**Pseudomonas putida PP_4379 3-oxoacyl-(Acyl-carrier-protein) synthase III**

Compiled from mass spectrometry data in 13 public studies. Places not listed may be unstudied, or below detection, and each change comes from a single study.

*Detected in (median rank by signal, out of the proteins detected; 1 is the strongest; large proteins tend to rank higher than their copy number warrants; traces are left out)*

  cultured cells: rank 610 of 2000 (13 studies, middle half 560 to 720)

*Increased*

  gacA deletion vs parent strain — engineered Pseudomonas putida KT2440 strain 2162 cells — 1.7x (n=4)

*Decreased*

  1 g/L isoprenol vs glucose — Pseudomonas putida KT2440 wild-type cells carrying plasmid pTE518 — 1.9x (n=2)
  30 mM NaF vs no NaF in PP_3125 deletion — Pseudomonas putida KT2440 cells in early exponential growth — 1.7x (n=3)